== PF3D7_1133400 (Apical membrane antigen 1), Plasmodium falciparum ==

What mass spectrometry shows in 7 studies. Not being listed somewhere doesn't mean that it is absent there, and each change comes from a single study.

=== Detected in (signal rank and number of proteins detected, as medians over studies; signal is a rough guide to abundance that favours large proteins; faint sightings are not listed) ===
- gametocytes: no. 440 of 4300 (1 study)
- cultured cells (Plasmodium falciparum with Homo sapiens): no. 340 of 2500 (1 study)
- cultured cells: no. 1100 of 3800 (2 studies, 890 to 1300)
- asexual blood stage (Plasmodium falciparum with Homo sapiens): no. 1400 of 5900 (1 study)
- stage V gametocytes: no. 1600 of 2300 (1 study)

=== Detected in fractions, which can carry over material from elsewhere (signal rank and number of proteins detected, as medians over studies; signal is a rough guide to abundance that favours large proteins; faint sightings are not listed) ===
- gametocytes, 25-35% sucrose fraction: no. 220 of 1600 (1 study)
- gametocytes, 35-45% sucrose fraction: no. 390 of 1700 (1 study)
- gametocytes, 45-60% sucrose fraction: no. 410 of 1700 (1 study)

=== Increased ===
- DPL deletion vs wild type, day 9 — Plasmodium falciparum IGP2 gametocytes in cultured human red blood cells — 1.6× (n=4)

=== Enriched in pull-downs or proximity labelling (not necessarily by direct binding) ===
- HA-tagged CyRPA pull-down vs untagged control, both DSP crosslinked — anti-HA immunoprecipitates from saponin-lysed Plasmodium falciparum 3D7 schizonts grown in human erythrocytes — quantified only in CyRPA DSP (n=3)
- HA-tagged PfRh5 pull-down vs untagged control, both DSP crosslinked — anti-HA immunoprecipitates from saponin-lysed Plasmodium falciparum 3D7 schizonts grown in human erythrocytes — quantified only in Rh5 DSP (n=3)